ICAM2, Intercellular adhesion molecule 2, Sus scrofa

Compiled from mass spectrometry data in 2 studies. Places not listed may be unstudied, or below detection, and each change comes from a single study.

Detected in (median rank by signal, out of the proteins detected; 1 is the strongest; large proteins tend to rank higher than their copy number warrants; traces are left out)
- lung [#1400 of 6100 (1 study)]

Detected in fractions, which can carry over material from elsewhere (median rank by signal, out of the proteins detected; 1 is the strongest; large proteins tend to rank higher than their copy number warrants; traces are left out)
- gastric parietal cells, tubulovesicles [#240 of 2400 (1 study)]
- gastric parietal cells, stimulation-associated vesicles [#580 of 2400 (1 study)]